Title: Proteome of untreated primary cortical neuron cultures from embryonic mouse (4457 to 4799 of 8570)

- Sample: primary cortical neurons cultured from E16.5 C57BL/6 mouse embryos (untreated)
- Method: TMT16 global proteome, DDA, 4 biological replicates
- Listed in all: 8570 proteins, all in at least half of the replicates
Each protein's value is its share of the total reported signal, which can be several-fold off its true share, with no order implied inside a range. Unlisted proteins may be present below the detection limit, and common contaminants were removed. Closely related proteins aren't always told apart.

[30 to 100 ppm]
- Aatk
- Abca5
- Acss2
- Actbl2
- Actr8
- Adam9
- Adprs
- Ahnak2
- Alg1
- Amot
- Anapc7
- Ankrd12
- Anp32e
- Antkmt
- Apbb1
- Arhgap12
- Arhgef17
- Arl10
- Armc9
- Arsb
- Atf3
- Atg5
- Atg9a
- Atp11c
- Atpaf1
- B3gat1
- B4gat1
- Baz2b
- Bcl11a
- Bclaf3
- Brpf1
- Bud31
- Ca2
- Cacnb2
- Capns1
- Cartpt
- Casp7
- Ccdc127
- Ccp110
- Cd276
- Cd99l2
- Cdc16
- Cdc27
- Cdh6
- Cebpz
- Celf3
- Cep162
- Cep97
- Chac2
- Chchd7
- Clmp
- Cnnm3
- Cog4
- Col26a1
- Colgalt1
- Commd6
- Coro2a
- Cox19
- Cpsf3
- Csmd1
- Csmd3
- Cspg5
- Csrp2
- Ctbp2
- Cul7
- Cyth3
- Dcp2
- Dcun1d3
- Ddx19b
- Dffa
- Dgcr2
- Dhrs4
- Dhrs7
- Diablo
- Dipk1b
- Dvl1
- Ears2
- Ehmt2
- Elovl4
- Evi5
- Faap100
- Fam110b
- Fam210b
- Fam98c
- Fastkd2
- Fau
- Fbxl20
- Fbxo22
- Fdft1
- Fdps
- Flnc
- Flrt2
- Fsaf1
- Fstl4
- Gabra5
- Gadd45gip1
- Gal3st3
- Gas2l1
- Gatad2a
- Gcat
- Gfod1
- Ggh
- Ghitm
- Gkap1
- Glipr2
- Glmn
- Gmeb2
- Gmip
- Gng4
- Gpatch4
- Gpr179
- Grb10
- Gria4
- Grik2
- Hddc2
- Heatr3
- Heatr6
- Hint2
- Hltf
- Hmga1
- Hmga2
- Htra1
- Htra2
- Igf2bp2
- Igfbp4
- Igfbp5
- Igfbp7
- Inpp5e
- Insr
- Insyn2a
- Ints6
- Iqgap1
- Itga1
- Kbtbd11
- Kcmf1
- Kcna6
- Kcnab2
- Kcnd3
- Klhl14
- Knop1
- Ldah
- Leng8
- Lgmn
- Lin7b
- Lipe
- Lpin2
- Lrba
- Lrrc41
- Lsm1
- Mapk9
- Marchf5
- Med22
- Med24
- Med4
- Mettl26
- Mex3a
- Mien1
- Mindy1
- Mphosph8
- Mpzl1
- Mrpl20
- Mrpl53
- Mrps21
- Mrto4
- Mterf2
- Mtfp1
- Mto1
- Mtres1
- Mydgf
- N4bp2l2
- Nab2
- Naga
- Nectin3
- Nek6
- Nell1
- Nf2
- Nhlrc2
- Nlgn4l
- Nme7
- Nol9
- Nos1ap
- Nrip3
- Odr4
- Osbp2
- Osbpl7
- Paat
- Pak6
- Panx2
- Pars2
- Pcdhga12
- Pcid2
- Pcif1
- Pdia5
- Pdzd11
- Pdzd2
- Pet100
- Phactr3
- Phf5a
- Pigo
- Pigt
- Pip4k2c
- Pisd
- Pithd1
- Pja1
- Plppr3
- Plxdc2
- Pnp
- Polr2c
- Polr2m
- Polr3b
- Ppm1f
- Ppp1r11
- Ppp1r2
- Ppp4r1
- Prkab2
- Prkag1
- Psmg2
- Psmg3
- Ptcd1
- Ptpn2
- Pxdn
- Pxn
- Uncharacterized protein C1orf50 homolog (Q5EBG8)
- R3hcc1
- Rab4a
- Rab9b
- Rabif
- Ralgps2
- Ramac
- Ranbp10
- Rbm34
- Rbm45
- Rbp1
- Recql
- Rhbdl3
- Ric1
- Rin1
- Rnasel
- Rnf114
- Rnf126
- Rnf220
- Rp2
- Rpgr
- Rpusd3
- Rrp1b
- Rusc2
- Rwdd4
- Scaf11
- Scg5
- Sdhaf4
- Sec11a
- Sec14l1
- Selenoh
- Selenoo
- Sema4d
- Sema6a
- Sephs1
- Setd2
- Sgsm2
- Sh3bp2
- Shfl
- Shisa7
- Slc16a1
- Slc2a13
- Slc35f6
- Slx9
- Spryd4
- Sqle
- Srebf2
- Srp19
- Srp9
- Ssx2ip
- Stag1
- Stat1
- Steep1
- Stim2
- Stx16
- Stxbp6
- Suco
- Sun1
- Sv2b
- Swi5
- Synj2bp
- Synpr
- Tada1
- Taf6l
- Tarbp2
- Tasor
- Tbc1d10a
- Tbc1d22b
- Telo2
- Terf2ip
- Timm17b
- Timm23
- Tk2
- Tlk2
- Tmed8
- Tmem131
- Tnfrsf21
- Toe1
- Top2a
- Trub1
- Tspoap1
- Tspyl5
- Ttc39b
- Tub
- Tut1
- Tut4
- Txndc9
- Ubac1
- Ube2e3
- Ubl4a
- Ubl7
- Ublcp1
- Ubr2
- Uck1
- Ufm1
- Unkl
- Upf3b
- Uqcr10
- Usp13
- Usp28
- Usp29
- Usp46
- Utp18
- Utp20
- Vkorc1l1
- Vps26a
- Vps37c
- Vps37d
- Wdr3
- Wdr46
- Wdr59
- Xpot
- Xxylt1
- Yeats4
- Zdhhc17
- Zfand2b
- Zfp644
- Zfpl1
- Zfyve19
- Znf668
- Znf706